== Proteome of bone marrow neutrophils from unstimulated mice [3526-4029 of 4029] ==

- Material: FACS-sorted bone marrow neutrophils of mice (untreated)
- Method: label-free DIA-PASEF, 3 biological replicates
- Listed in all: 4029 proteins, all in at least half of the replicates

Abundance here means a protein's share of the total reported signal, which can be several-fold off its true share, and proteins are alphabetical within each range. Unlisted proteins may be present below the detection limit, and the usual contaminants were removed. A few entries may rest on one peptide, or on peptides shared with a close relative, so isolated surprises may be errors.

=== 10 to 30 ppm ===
Abca13 (ATP-binding cassette sub-family A member 13); Acot1 (Acyl-coenzyme A thioesterase 1); Acsm3 (Acyl-coenzyme A synthetase ACSM3, mitochondrial); Acy1 (Aminoacylase-1); Adap2 (Arf-GAP with dual PH domain-containing protein 2); Adar (Double-stranded RNA-specific adenosine deaminase); Ak1 (Adenylate kinase isoenzyme 1); Akap8 (A-kinase anchor protein 8); Alkbh3 (Alpha-ketoglutarate-dependent dioxygenase alkB homolog 3); Ank1 (Ankyrin-1); Ankzf1 (tRNA endonuclease ANKZF1); Arfrp1 (ADP-ribosylation factor-related protein 1); Arhgap31 (Rho GTPase-activating protein 31); Atp11c (Phospholipid-transporting ATPase 11C); Atxn2 (Ataxin-2); Bcl2l13 (Bcl-2-like protein 13); Birc6 (Dual E2 ubiquitin-conjugating enzyme/E3 ubiquitin-protein ligase BIRC6); Bnip2 (BCL2/adenovirus E1B 19 kDa protein-interacting protein 2); Bpnt1 (3'(2'),5'-bisphosphate nucleotidase 1).
Brd9 (Bromodomain-containing protein 9); Brpf1 (Peregrin); C2cd5 (C2 domain-containing protein 5); Cask (Peripheral plasma membrane protein CASK); Cc2d1a (Coiled-coil and C2 domain-containing protein 1A); Ccs (Copper chaperone for superoxide dismutase); Cd2ap (CD2-associated protein); Cdc23 (Cell division cycle protein 23 homolog); Ceacam10 (Cell adhesion molecule CEACAM10); Cenpu (Centromere protein U); Cenpv (Centromere protein V); Cetn2 (Centrin-2); Cfb (Complement factor B); Chd1 (Chromodomain-helicase-DNA-binding protein 1); Cisd1 (CDGSH iron-sulfur domain-containing protein 1); Clu (Clusterin); Clybl (Citramalyl-CoA lyase, mitochondrial); Cmc2 (COX assembly mitochondrial protein 2 homolog); Cnot11 (CCR4-NOT transcription complex subunit 11).
Cnot2 (CCR4-NOT transcription complex subunit 2); Coa3 (Cytochrome c oxidase assembly factor 3 homolog, mitochondrial); Cog4 (Conserved oligomeric Golgi complex subunit 4); Cog5 (Conserved oligomeric Golgi complex subunit 5); Commd4 (COMM domain-containing protein 4); Cpd (Carboxypeptidase D); Crtc3 (CREB-regulated transcription coactivator 3); Ctnnb1 (Catenin beta-1); Cyp51a1 (Lanosterol 14-alpha demethylase); Dap3 (Small ribosomal subunit protein mS29); Dcp1a (mRNA-decapping enzyme 1A); Ddah1 (N(G),N(G)-dimethylarginine dimethylaminohydrolase 1); Dhx36 (ATP-dependent DNA/RNA helicase DHX36); Dnajb12 (DnaJ homolog subfamily B member 12); Dnajc10 (DnaJ homolog subfamily C member 10); Dock1 (Dedicator of cytokinesis protein 1); Dpy19l1 (Protein C-mannosyl-transferase DPY19L1); Dpysl4 (Dihydropyrimidinase-related protein 4); Ebp (3-beta-hydroxysteroid-Delta(8),Delta(7)-isomerase).
Edc3 (Enhancer of mRNA-decapping protein 3); Eepd1 (Endonuclease/exonuclease/phosphatase family domain-containing protein 1); Eif4ebp2 (Eukaryotic translation initiation factor 4E-binding protein 2); Endod1 (Endonuclease domain-containing 1 protein); Entpd5 (Ectonucleoside triphosphate diphosphohydrolase 5); Ephx1 (Epoxide hydrolase 1); Evi2a (Protein EVI2A); Fam221a (Protein FAM221A); Fam3a (Protein FAM3A); Fbxo22 (F-box only protein 22); Fech (Ferrochelatase, mitochondrial); Fgl2 (Fibroleukin); Galk2 (N-acetylgalactosamine kinase); Gba2 (Non-lysosomal glucosylceramidase); Gbp7 (Guanylate-binding protein 7); Gcc2 (GRIP and coiled-coil domain-containing protein 2); Ggct (Gamma-glutamylcyclotransferase); Ggt1 (Glutathione hydrolase 1 proenzyme); Gnl1 (Guanine nucleotide-binding protein-like 1).
Gnpnat1 (Glucosamine 6-phosphate N-acetyltransferase); Gpkow (G-patch domain and KOW motifs-containing protein); Gstm2 (Glutathione S-transferase Mu 2); Gstz1 (Maleylacetoacetate isomerase); Gtf3c4 (General transcription factor 3C polypeptide 4); Gucy1a1 (Guanylate cyclase soluble subunit alpha-1); Hdac4 (Histone deacetylase 4); Hdhd2 (Haloacid dehalogenase-like hydrolase domain-containing protein 2); Hmg20a (High mobility group protein 20A); Hmgn5 (High mobility group nucleosome-binding domain-containing protein 5); Hs1bp3 (HCLS1-binding protein 3); Ints4 (Integrator complex subunit 4); Irak2 (Interleukin-1 receptor-associated kinase-like 2); Itga3 (Integrin alpha-3); Itgb4 (Integrin beta-4); Itpr3 (Inositol 1,4,5-trisphosphate-gated calcium channel ITPR3); Itprid2 (Protein ITPRID2); Kiaa0319l (Dyslexia-associated protein KIAA0319-like protein); Kif2b/Kif2c (Kinesin-like protein KIF2B).
Kpna1 (Importin subunit alpha-5); Kyat3 (Kynurenine--oxoglutarate transaminase 3); Ldlrap1 (Low density lipoprotein receptor adapter protein 1); Leng8 (Leukocyte receptor cluster member 8 homolog); Lrba (Lipopolysaccharide-responsive and beige-like anchor protein); LRWD1 (Leucine-rich repeat and WD repeat-containing protein 1); Macrod1 (ADP-ribose glycohydrolase MACROD1); Maip1 (m-AAA protease-interacting protein 1, mitochondrial); Map4k4 (Mitogen-activated protein kinase kinase kinase kinase 4); Marcks (Myristoylated alanine-rich C-kinase substrate); Marcksl1 (MARCKS-related protein); Maz (Myc-associated zinc finger protein); Mecr (Enoyl-[acyl-carrier-protein] reductase, mitochondrial); Med12 (Mediator of RNA polymerase II transcription subunit 12); Med21 (Mediator of RNA polymerase II transcription subunit 21); Mgll (Monoglyceride lipase); Mmab (Corrinoid adenosyltransferase MMAB); Mrpl39 (Large ribosomal subunit protein mL39); Mrpl43 (Large ribosomal subunit protein mL43).
Mrps9 (Small ribosomal subunit protein uS9m); Mtmr1 (Phosphatidylinositol-3-phosphate phosphatase MTMR1); Mtmr9 (Myotubularin-related protein 9); Myo6 (Unconventional myosin-VI); Myof (Myoferlin); Naa25 (N-alpha-acetyltransferase 25, NatB auxiliary subunit); Ndufaf2 (NADH dehydrogenase [ubiquinone] 1 alpha subcomplex assembly factor 2); Nfs1 (Cysteine desulfurase); Nop2 (28S rRNA (cytosine-C(5))-methyltransferase); Nrbf2 (Nuclear receptor-binding factor 2); Nsd3 (Histone-lysine N-methyltransferase NSD3); Nudcd2 (NudC domain-containing protein 2); Nup85 (Nuclear pore complex protein Nup85); Odr4 (Protein odr-4 homolog); Opa3 (Optic atrophy 3 protein homolog); Optn (Optineurin); Pafah1b3 (Platelet-activating factor acetylhydrolase IB subunit alpha1); Parp10 (Protein mono-ADP-ribosyltransferase PARP10); Parp3 (Protein mono-ADP-ribosyltransferase PARP3).
Parp9 (Protein mono-ADP-ribosyltransferase PARP9); Pdpr (Pyruvate dehydrogenase phosphatase regulatory subunit, mitochondrial); Pelp1 (Proline-, glutamic acid- and leucine-rich protein 1); Pfkfb2 (6-phosphofructo-2-kinase/fructose-2,6-bisphosphatase 2); Phrf1 (PHD and RING finger domain-containing protein 1); Pick1 (PRKCA-binding protein); Pip4k2b (Phosphatidylinositol 5-phosphate 4-kinase type-2 beta); Plekhm1 (Pleckstrin homology domain-containing family M member 1); Pnkd (Probable thioesterase PNKD); Pola2 (DNA polymerase alpha subunit B); Ppef2 (Serine/threonine-protein phosphatase with EF-hands 2); Ppif (Peptidyl-prolyl cis-trans isomerase F, mitochondrial); Ppm1h (Protein phosphatase 1H); Prss57 (Serine protease 57); Ptdss1 (Phosphatidylserine synthase 1); Ptgr3 (Prostaglandin reductase-3); Q6PIU9 (Uncharacterized protein FLJ45252 homolog); Qrich1 (Transcriptional regulator QRICH1); Rab11fip5 (Rab11 family-interacting protein 5).
Rab28 (Ras-related protein Rab-28); Rabggta (Geranylgeranyl transferase type-2 subunit alpha); Rad23a (UV excision repair protein RAD23 homolog A); Ralbp1 (RalA-binding protein 1); Ralgapa1 (Ral GTPase-activating protein subunit alpha-1); Rasa2 (Ras GTPase-activating protein 2); Rbbp6 (E3 ubiquitin-protein ligase RBBP6); Rbpj (Recombining binding protein suppressor of hairless); Rmnd5a (E3 ubiquitin-protein ligase RMND5A); Rpl22l1 (Ribosomal protein eL22-like 1); S100a16 (Protein S100-A16); S100g (Protein S100-G); Sec61g (Protein transport protein Sec61 subunit gamma); Sephs2 (Selenide, water dikinase 2); Serhl (Serine hydrolase-like protein); Slc12a9 (Solute carrier family 12 member 9); Slc44a1 (Choline transporter-like protein 1); Smarca2 (SWI/SNF-related matrix-associated actin-dependent regulator of chromatin subfamily A member 2); Smdt1 (Essential MCU regulator, mitochondrial).
Snx17 (Sorting nexin-17); Snx4 (Sorting nexin-4); Ssna1 (Microtubule nucleation factor SSNA1); St3gal4 (CMP-N-acetylneuraminate-beta-galactosamide-alpha-2,3-sialyltransferase 4); Stap1 (Signal-transducing adaptor protein 1); Stk38l (Serine/threonine-protein kinase 38-like); Stx3 (Syntaxin-3); Supv3l1 (ATP-dependent RNA helicase SUPV3L1, mitochondrial); Svip (Small VCP/p97-interacting protein); Syvn1 (E3 ubiquitin-protein ligase synoviolin); Taf6 (Transcription initiation factor TFIID subunit 6); Tars3 (Threonine--tRNA ligase 2, cytoplasmic); Tbc1d10b (TBC1 domain family member 10B); Tex10 (Testis-expressed protein 10); Tgfb1i1 (Transforming growth factor beta-1-induced transcript 1 protein); Thumpd1 (THUMP domain-containing protein 1); Timm8b (Mitochondrial import inner membrane translocase subunit Tim8 B); Tle5 (TLE family member 5); Tlk2/Tlk1 (Serine/threonine-protein kinase tousled-like 2).
Tmem126a (Transmembrane protein 126A); Tmub2 (Transmembrane and ubiquitin-like domain-containing protein 2); Tnfaip2 (Tumor necrosis factor alpha-induced protein 2); Trappc1 (Trafficking protein particle complex subunit 1); Trappc10 (Trafficking protein particle complex subunit 10); Trim30a (Tripartite motif-containing protein 30A); Trim33 (E3 ubiquitin-protein ligase TRIM33); Trim56 (E3 ubiquitin-protein ligase TRIM56); Ttc1 (Tetratricopeptide repeat protein 1); Ttc32 (Tetratricopeptide repeat protein 32); Txnl4b (Thioredoxin-like protein 4B); Uba3 (NEDD8-activating enzyme E1 catalytic subunit); Ubash3b (Ubiquitin-associated and SH3 domain-containing protein B); Usp25 (Ubiquitin carboxyl-terminal hydrolase 25); Vps35l (VPS35 endosomal protein-sorting factor-like); Vps37c (Vacuolar protein sorting-associated protein 37C); Vps41 (Vacuolar protein sorting-associated protein 41 homolog); Wdr12 (Ribosome biogenesis protein WDR12); Xpo4 (Exportin-4).
Ybx3 (Y-box-binding protein 3); Yif1b (Protein YIF1B); Zc3hc1 (Zinc finger C3HC-type protein 1); Zdhhc13 (Palmitoyltransferase ZDHHC13); Zw10 (Centromere/kinetochore protein zw10 homolog).

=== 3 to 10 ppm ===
Abca7 (ATP-binding cassette sub-family A member 7); Acsl3 (Fatty acid CoA ligase Acsl3); Actr8 (Actin-related protein 8); Adat2 (tRNA-specific adenosine deaminase 2); Adnp (Activity-dependent neuroprotector homeobox protein); Akap10 (A-kinase anchor protein 10, mitochondrial); Alg2 (Alpha-1,3/1,6-mannosyltransferase ALG2); Alox15 (Polyunsaturated fatty acid lipoxygenase ALOX15); Anapc2 (Anaphase-promoting complex subunit 2); Ap1g2 (AP-1 complex subunit gamma-like 2); Ap4s1 (AP-4 complex subunit sigma-1); Aqp1 (Aquaporin-1); Araf (Serine/threonine-protein kinase A-Raf); Arfgap3 (ADP-ribosylation factor GTPase-activating protein 3); Arhgap18 (Rho GTPase-activating protein 18); Arid2 (AT-rich interactive domain-containing protein 2).
Atp7a (Copper-transporting ATPase 1); Aven (Cell death regulator Aven); Avl9 (Late secretory pathway protein AVL9 homolog); Bckdha (2-oxoisovalerate dehydrogenase subunit alpha, mitochondrial); Bin3 (Bridging integrator 3); Brat1 (Integrator complex assembly factor BRAT1); Brix1 (Ribosome biogenesis protein BRX1 homolog); Btrc (F-box/WD repeat-containing protein 1A); Cbr4 (3-oxoacyl-[acyl-carrier-protein] reductase); Ccdc12 (Coiled-coil domain-containing protein 12); Ccdc126 (Coiled-coil domain-containing protein 126); Ccdc97 (Coiled-coil domain-containing protein 97); Ccn2 (CCN family member 2); Cd81 (CD81 antigen); Cebpd (CCAAT/enhancer-binding protein delta); Cenpq (Centromere protein Q).
Cep43 (Centrosomal protein 43); Chid1 (Chitinase domain-containing protein 1); Chtf18 (Chromosome transmission fidelity protein 18 homolog); Ciao2b (Cytosolic iron-sulfur assembly component 2B); Clcc1 (Chloride channel CLIC-like protein 1); Clp1 (Polyribonucleotide 5'-hydroxyl-kinase Clp1); Cog1 (Conserved oligomeric Golgi complex subunit 1); Cog7 (Conserved oligomeric Golgi complex subunit 7); Cops7a (COP9 signalosome complex subunit 7a); Coq3 (Ubiquinone biosynthesis O-methyltransferase, mitochondrial); Coq5 (2-methoxy-6-polyprenyl-1,4-benzoquinol methylase, mitochondrial); Coq8b (Atypical kinase COQ8B, mitochondrial); Cox17 (Cytochrome c oxidase copper chaperone); Crlf2 (Cytokine receptor-like factor 2); Cryzl2 (Quinone oxidoreductase-like protein 2); Ctdp1 (RNA polymerase II subunit A C-terminal domain phosphatase).
Ctu1 (Cytoplasmic tRNA 2-thiolation protein 1); Cutc (Copper homeostasis protein cutC homolog); Cwc22 (Pre-mRNA-splicing factor CWC22 homolog); Dcaf5 (DDB1- and CUL4-associated factor 5); Ddx20 (Probable ATP-dependent RNA helicase DDX20); Ddx47 (Probable ATP-dependent RNA helicase DDX47); Dennd3 (DENN domain-containing protein 3); Dgka (Diacylglycerol kinase alpha); Dhdh (Trans-1,2-dihydrobenzene-1,2-diol dehydrogenase); Dnajb4 (DnaJ homolog subfamily B member 4); Dnmbp (Dynamin-binding protein); Dnph1 (5-hydroxymethyl-dUMP N-hydrolase); Dpagt1 (UDP-N-acetylglucosamine--dolichyl-phosphate N-acetylglucosaminephosphotransferase); Dpp9 (Dipeptidyl peptidase 9); Drap1 (Dr1-associated corepressor); Dsg2 (Desmoglein-2).
Dusp3 (Dual specificity protein phosphatase 3); E2f2 (Transcription factor E2F2); Echdc1 (Ethylmalonyl-CoA decarboxylase); Eef1e1 (Eukaryotic translation elongation factor 1 epsilon-1); Efemp1 (EGF-containing fibulin-like extracellular matrix protein 1); Eif1a (Eukaryotic translation initiation factor 1A); Eif4e3 (Eukaryotic translation initiation factor 4E type 3); Elp1 (Elongator complex protein 1); Eml3 (Echinoderm microtubule-associated protein-like 3); Epn1 (Epsin-1); Ergic3 (Endoplasmic reticulum-Golgi intermediate compartment protein 3); Ezh2 (Histone-lysine N-methyltransferase EZH2); F2 (Prothrombin); Fadd (FAS-associated death domain protein); Fbxo30 (F-box only protein 30); Fbxo6 (F-box only protein 6).
Frmd8 (FERM domain-containing protein 8); Fto (Alpha-ketoglutarate-dependent dioxygenase FTO); Galnt4 (Polypeptide N-acetylgalactosaminyltransferase 4); Gfm1 (Elongation factor G, mitochondrial); Gfm2 (Ribosome-releasing factor 2, mitochondrial); Glipr1 (Glioma pathogenesis-related protein 1); Gna11 (Guanine nucleotide-binding protein subunit alpha-11); Golga4 (Golgin subfamily A member 4); Gpat3 (Glycerol-3-phosphate acyltransferase 3); Gtf3c1 (General transcription factor 3C polypeptide 1); Gtf3c5 (General transcription factor 3C polypeptide 5); Gxylt1 (Glucoside xylosyltransferase 1); Hells (Lymphocyte-specific helicase); Higd1a (HIG1 domain family member 1A, mitochondrial); Hira (Protein HIRA); Hpca/Ncald (Neuron-specific calcium-binding protein hippocalcin).
Hps5 (BLOC-2 complex member HPS5); Hspa13 (Heat shock 70 kDa protein 13); Icam1 (Intercellular adhesion molecule 1); Ifih1 (Interferon-induced helicase C domain-containing protein 1); Ints10 (Integrator complex subunit 10); Ints5 (Integrator complex subunit 5); Klf13 (Krueppel-like factor 13); Klf5 (Krueppel-like factor 5); Krtcap2 (Dolichyl-diphosphooligosaccharide--protein glycosyltransferase subunit KCP2); L1cam (Neural cell adhesion molecule L1); Ldah (Lipid droplet-associated hydrolase); Letmd1 (LETM1 domain-containing protein 1); Llph (Protein LLP homolog); Lrmda (Leucine-rich melanocyte differentiation-associated protein); Lrrc58 (Leucine-rich repeat-containing protein 58); Lrrc8d (Volume-regulated anion channel subunit LRRC8D).
Lsm1 (U6 snRNA-associated Sm-like protein LSm1); Lyar (Cell growth-regulating nucleolar protein); Man1a1 (Mannosyl-oligosaccharide 1,2-alpha-mannosidase IA); Man1a2 (Mannosyl-oligosaccharide 1,2-alpha-mannosidase IB); Man2a2 (Alpha-mannosidase 2x); Man2c1 (Alpha-mannosidase 2C1); Map1b (Microtubule-associated protein 1B); Map2 (Microtubule-associated protein 2); Map4k2 (Mitogen-activated protein kinase kinase kinase kinase 2); Mblac1 (Metallo-beta-lactamase domain-containing protein 1); Mdp1 (Magnesium-dependent phosphatase 1); Mgat5 (Alpha-1,6-mannosylglycoprotein 6-beta-N-acetylglucosaminyltransferase A); Mgst3 (Glutathione S-transferase 3, mitochondrial); Mknk1 (MAP kinase-interacting serine/threonine-protein kinase 1); Mlst8 (Target of rapamycin complex subunit LST8); Mmgt1 (ER membrane protein complex subunit 5).
Mpi (Mannose-6-phosphate isomerase); Mpp7 (MAGUK p55 subfamily member 7); Mre11 (Double-strand break repair protein MRE11); Mrpl11 (Large ribosomal subunit protein uL11m); Mrpl14 (Large ribosomal subunit protein uL14m); Mrpl15 (Large ribosomal subunit protein uL15m); Mrpl24 (Large ribosomal subunit protein uL24m); Mrpl27 (Large ribosomal subunit protein bL27m); Mrpl38 (Large ribosomal subunit protein mL38); Mrpl45 (Large ribosomal subunit protein mL45); Mrpl47 (Large ribosomal subunit protein uL29m); Mrpl49 (Large ribosomal subunit protein mL49); Mrps21 (Small ribosomal subunit protein bS21m); Mrps23 (Small ribosomal subunit protein mS23); Mrps7 (Small ribosomal subunit protein uS7m); Mrrf (Ribosome-recycling factor, mitochondrial).
Mt2 (Metallothionein-2); Mtarc2 (Mitochondrial amidoxime reducing component 2); Mtx2 (Metaxin-2); Muc13 (Mucin-13); Myo1e (Unconventional myosin-Ie); Nagpa (N-acetylglucosamine-1-phosphodiester alpha-N-acetylglucosaminidase); Ncoa6 (Nuclear receptor coactivator 6); Ndufa3 (NADH dehydrogenase [ubiquinone] 1 alpha subcomplex subunit 3); Ndufa6 (NADH dehydrogenase [ubiquinone] 1 alpha subcomplex subunit 6); Ndufaf3 (NADH dehydrogenase [ubiquinone] 1 alpha subcomplex assembly factor 3); Ndufaf7 (Protein arginine methyltransferase NDUFAF7, mitochondrial); Nfkb2 (Nuclear factor NF-kappa-B p100 subunit); Nme3 (Nucleoside diphosphate kinase 3); Nme4 (Nucleoside diphosphate kinase, mitochondrial); Nmt2 (Glycylpeptide N-tetradecanoyltransferase 2); Nol9 (Polynucleotide 5'-hydroxyl-kinase NOL9).
Nop10 (H/ACA ribonucleoprotein complex subunit 3); Nosip (Nitric oxide synthase-interacting protein); Npl (N-acetylneuraminate lyase); Nqo1 (NAD(P)H dehydrogenase [quinone] 1); Nufip2 (FMR1-interacting protein NUFIP2); Nup42 (Nucleoporin NUP42); Oga (Protein O-GlcNAcase); Osbpl10 (Oxysterol-binding protein-related protein 10); Osbpl2 (Oxysterol-binding protein-related protein 2); Oxa1l (Mitochondrial inner membrane protein OXA1L); P06330 (Ig heavy chain V region AC38 205.12); Parp4 (Protein mono-ADP-ribosyltransferase PARP4); Pcif1 (mRNA (2'-O-methyladenosine-N(6)-)-methyltransferase); Pcyt2 (Ethanolamine-phosphate cytidylyltransferase); Pdlim3 (PDZ and LIM domain protein 3); Pdp1 ([Pyruvate dehydrogenase [acetyl-transferring]]-phosphatase 1, mitochondrial).
Pdpk1 (3-phosphoinositide-dependent protein kinase 1); Pecr (Peroxisomal trans-2-enoyl-CoA reductase); Pelo (Protein pelota homolog); Pex11b (Peroxisomal membrane protein 11B); Pex14 (Peroxisomal membrane protein PEX14); Pi4k2a (Phosphatidylinositol 4-kinase type 2-alpha); Pik3c2a (Phosphatidylinositol 4-phosphate 3-kinase C2 domain-containing subunit alpha); Pip4p2 (Type 2 phosphatidylinositol 4,5-bisphosphate 4-phosphatase); Pkp1 (Plakophilin-1); Pld4 (5'-3' exonuclease PLD4); Pola1 (DNA polymerase alpha catalytic subunit); Prim2 (DNA primase large subunit); Prkci (Protein kinase C iota type); Prxl2b (Prostamide/prostaglandin F synthase); Psmb9 (Proteasome subunit beta type-9); Psme4 (Proteasome activator complex subunit 4).
Ptcd3 (Small ribosomal subunit protein mS39); Ptk2 (Focal adhesion kinase 1); Ptma (Prothymosin alpha); Ptpmt1 (Phosphatidylglycerophosphatase and protein-tyrosine phosphatase 1); Pus1 (Pseudouridylate synthase 1 homolog); Rab37 (Ras-related protein Rab-37); Rassf5 (Ras association domain-containing protein 5); Rbm47 (RNA-binding protein 47); Reep3 (Receptor expression-enhancing protein 3); Rmc1 (Regulator of MON1-CCZ1 complex); Rrp12 (RRP12-like protein); S100a14 (Protein S100-A14); Sdf2 (Stromal cell-derived factor 2); Sdhd (Succinate dehydrogenase [ubiquinone] cytochrome b small subunit, mitochondrial); Setd7 (Histone-lysine N-methyltransferase SETD7); Sgk1 (Serine/threonine-protein kinase Sgk1).
Sipa1l1 (Signal-induced proliferation-associated 1-like protein 1); Slc29a1 (Equilibrative nucleoside transporter 1); Slc30a5 (Proton-coupled zinc antiporter SLC30A5); Slc35a1 (CMP-sialic acid transporter); Slc39a7 (Zinc transporter SLC39A7); Smarcal1 (SWI/SNF-related matrix-associated actin-dependent regulator of chromatin subfamily A-like protein 1); Smarcb1 (SWI/SNF-related matrix-associated actin-dependent regulator of chromatin subfamily B member 1); Snip1 (Smad nuclear-interacting protein 1); Snrk (SNF-related serine/threonine-protein kinase); Spin1 (Spindlin-1); Spp1 (Osteopontin); Stambp (STAM-binding protein); Stat5a (Signal transducer and activator of transcription 5A); Steap4 (Metalloreductase STEAP4); Stk11ip (Serine/threonine-protein kinase 11-interacting protein); Szrd1 (SUZ RNA-binding domain-containing).
Tbc1d22a (TBC1 domain family member 22A); Tbc1d9b (TBC1 domain family member 9B); Tbce (Tubulin-specific chaperone E); Tbp (TATA-box-binding protein); Terf2 (Telomeric repeat-binding factor 2); Terf2ip (Telomeric repeat-binding factor 2-interacting protein 1); Thoc7 (THO complex subunit 7 homolog); Tia1 (Cytotoxic granule associated RNA binding protein TIA1); Tjp1 (Tight junction protein 1); Tma7 (Translation machinery-associated protein 7); Tmbim6 (Bax inhibitor 1); Tmem11 (Transmembrane protein 11, mitochondrial); Tmem168 (Transmembrane protein 168); Tnfaip3 (Tumor necrosis factor alpha-induced protein 3); Tnfrsf26 (Tumor necrosis factor receptor superfamily member 26); Tnrc6b (Trinucleotide repeat-containing gene 6B protein).
Tor4a (Torsin-4A); Tpcn1 (Two pore calcium channel protein 1); Trafd1 (TRAF-type zinc finger domain-containing protein 1); Trappc14 (Trafficking protein particle complex subunit 14); Trex1 (Three-prime repair exonuclease 1); Ubac2 (Ubiquitin-associated domain-containing protein 2); Ube4b (Ubiquitin conjugation factor E4 B); Ufsp2 (Ufm1-specific protease 2); Vps53 (Vacuolar protein sorting-associated protein 53 homolog); Vps54 (Vacuolar protein sorting-associated protein 54); Wac (WW domain-containing adapter protein with coiled-coil); Washc3 (WASH complex subunit 3); Wdr73 (Integrator complex assembly factor WDR73); Whr1 (Winged helix repair factor 1); Xpo5 (Exportin-5); Ythdc2 (3'-5' RNA helicase YTHDC2).
Yy1 (Transcriptional repressor protein YY1); Zbtb7b (Zinc finger and BTB domain-containing protein 7B); Zc3h18 (Zinc finger CCCH domain-containing protein 18); Zdhhc5 (Palmitoyltransferase ZDHHC5); Zer1 (Protein zer-1 homolog); Zfand2b (AN1-type zinc finger protein 2B); Zfpl1 (Zinc finger protein-like 1); Zfr (Zinc finger RNA-binding protein); Zgrf1 (5'-3' DNA helicase ZGRF1); Znf740 (Zinc finger protein 740); Znf865 (Zinc finger protein 865); Zwilch (Protein zwilch homolog).

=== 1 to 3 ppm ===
Adam9 (Disintegrin and metalloproteinase domain-containing protein 9); Agap2 (Arf-GAP with GTPase, ANK repeat and PH domain-containing protein 2); Chd8 (Chromodomain-helicase-DNA-binding protein 8); Cox7a1 (Cytochrome c oxidase subunit 7A1, mitochondrial); Cxxc1 (CXXC-type zinc finger protein 1); Dap (Death-associated protein 1); Eif1b (Eukaryotic translation initiation factor 1b); Epb42 (Protein 4.2); Fam91a1 (Protein FAM91A1); Gbp2 (Guanylate-binding protein 2); Gpr108 (Protein GPR108); Irf6 (Interferon regulatory factor 6); Kcmf1 (E3 ubiquitin-protein ligase KCMF1); Ndst1 (Bifunctional heparan sulfate N-deacetylase/N-sulfotransferase 1); Pex19 (Peroxisomal biogenesis factor 19); Plin2 (Perilipin-2); Slc38a10 (Solute carrier family 38 member 10); Taco1 (Translational activator of cytochrome c oxidase 1); Tprn (Taperin); Ttc9c (Tetratricopeptide repeat protein 9C); Znf276 (Zinc finger protein 276); Zyg11b (Protein zyg-11 homolog B).